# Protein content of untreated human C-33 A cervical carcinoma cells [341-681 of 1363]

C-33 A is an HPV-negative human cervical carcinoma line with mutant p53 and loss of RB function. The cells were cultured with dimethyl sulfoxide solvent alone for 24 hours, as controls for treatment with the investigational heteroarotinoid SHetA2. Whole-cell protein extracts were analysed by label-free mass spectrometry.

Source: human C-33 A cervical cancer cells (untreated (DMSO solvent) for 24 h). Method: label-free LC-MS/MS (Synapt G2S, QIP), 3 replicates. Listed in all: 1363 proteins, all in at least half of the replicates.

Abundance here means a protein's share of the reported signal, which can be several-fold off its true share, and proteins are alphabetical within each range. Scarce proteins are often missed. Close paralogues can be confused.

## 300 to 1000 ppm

• AARS1
• ABCE1
• ABCF2
• ACOT7
• ACTN2
• ACTN3
• ACTR3
• ADAR
• AHSA1
• ALDH7A1
• ANKRD35
• ANXA1
• AP1B1
• AP2B1
• API5
• ARCN1
• ATP5F1A
• BZW1
• CAD
• CALR
• CAP1
• CAPRIN1
• CAPZA1
• CAPZA2
• CASP8AP2
• CBX3
• CCAR2
• CCDC7
• CCDC88A
• CCT6B
• CDC37
• CHORDC1
• CKAP5
• CLUH
• CNDP2
• CNN3
• CNTNAP4
• COPA
• COPB1
• CRABP2
• CSDE1
• CSNK2A1
• CSNK2A3
• CUL3
• CYCS
• DARS1
• DAZAP1
• DBN1
• DDB1
• DDT
• DDX1
• DDX18
• DDX46
• DDX6
• DHX15
• DNAJA1
• DUT
• DYNLL1
• ECPAS
• EIF2S1
• EIF2S3B
• EIF3C
• EIF3CL
• EIF3E
• EIF3F
• EIF3I
• EIF3L
• EIF3M
• EIF4H
• EIF5B
• EIF6
• ELAVL1
• EPRS1
• ERCC6
• ERH
• ERP29
• EWSR1
• FARSB
• FBL
• FERMT2
• GAPDHS
• GARS1
• GDI1
• GMPS
• GSTO1
• H1-3
• H1-4
• H2AC21
• H2BC19P
• H2BC20P
• H4C1
• HDLBP
• HMGB2
• HNRNPH3
• HNRNPUL2
• HPRT1
• IARS1
• IGF2BP1
• IGF2BP3
• IPO5
• JPT1
• KARS1
• KDM1A
• KRT84
• LARP1
• LARS1
• LGALS1
• LMNB1
• LMNB2
• LRPPRC
• LTA4H
• MAGEB16
• MAGEB17
• MAGEB18
• MAGEB3
• MAGEC1
• MAP4
• MARS1
• MAT2A
• MCM3
• MCM4
• MCM5
• MCM6
• MCM7
• MYH11
• MYH14
• MYL6B
• NAA15
• NAA16
• NASP
• NEFH
• NEFL
• NEFM
• NOP2
• NPEPPS
• NSUN2
• NUP93
• OLA1
• PABPC1L2A
• PARK7
• PDCD5
• PDCD6IP
• PFDN2
• PGAM4
• PHB2
• PHGDH
• POLR2B
• PPID
• PPP1CB
• PPP1CC
• PPP2CA
• PPP2CB
• PRDX4
• PRMT5
• PRPF19
• PRPF40A
• PSMA1
• PSMA3
• PSMA4
• PSMA5
• PSMA7
• PSMB1
• PSMC1
• PSMC2
• PSMC3
• PSMC4
• PSMC5
• PSMC6
• PSMD1
• PSMD12
• PSMD13
• PSMD3
• PSMD5
• PSMD6
• PTBP3
• PYGL
• RAB11B
• RANBP1
• RANGAP1
• RARS1
• RBM14
• RBMXL1
• RBMXL2
• RCC1
• RNH1
• RPL10
• RPL10L
• RPL19
• RPL21
• RPL23A
• RPL26L1
• RPL28
• RPL34
• RPL35
• RPL37A
• RPL9
• RPLP1
• RPS10
• RPS10P5
• RPS14
• RPS17
• RPS20
• RPS24
• RPS26
• RPS26P11
• RPS27L
• RPS4Y1
• RPS4Y2
• RPS5
• RRM1
• RSL1D1
• RTCB
• SARS1
• SERBP1
• SERPINH1
• SET
• SETSIP
• SF3A1
• SF3B1
• SGTA
• SND1
• SNRPD1
• SNRPD2
• SNRPE
• SOD1
• SRM
• SRP14
• SRSF1
• SRSF3
• SRSF4
• SRSF6
• SRSF7
• ST13P4
• ST13P5
• STAT1
• STMN1
• STRAP
• TAF15
• TFRC
• THRAP3
• TNPO1
• TPD52L2
• TPM1
• TPM2
• TPM4
• TPT1
• TRAP1
• TUFM
• TXNDC17
• U2AF2
• UBE2N
• UBE2V1
• UBQLN1
• VPS18
• VPS35
• VTA1
• WARS1
• XPO5
• YBX1

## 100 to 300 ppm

• ACTR2
• ADH5
• ADSL
• AKR1B1
• ALDH1A1
• ANP32E
• ANXA7
• ARPC2
• ASNS
• CAPZB
• CKB
• CNBP
• DDTL
• DIXDC1
• DNM1L
• EIF1AX
• EIF2S2
• EIF3G
• EIF3H
• EIF5
• ENAH
• ETF1
• GANAB
• GOT1
• GOT2
• GSPT1
• IDH1
• IMPDH1
• IPO4
• KIF5B
• LMNA
• MTREX
• MYBBP1A
• MYL12A
• MYL12B
• MYO1C
• NAA50
• NOP58
• NUP188
• NUP205
• PAFAH1B1
• PFKP
• PLS3
• PNP
• PRDX3
• PRKCSH
• PSMA8
• PSMB3
• PSME3
• PYGM
• RAB11A
• RAB3GAP2
• RBM39
• RBMXL3
• RCC2
• RNPEP
• RPA1
• RPL29
• RPS29
• SEC23A
• SLC25A5
• SLC25A6
• SNRPB
• SNRPN
• SNU13
• SRI
• SRP9
• SRSF5
• SRSF9
• STK24
• STK26
• SUB1
• TXNDC5
• TYMS
• U2SURP
• UBAP2L
• UBE2M
• UPF1
• USP14
• USP8
• VARS1
• YARS1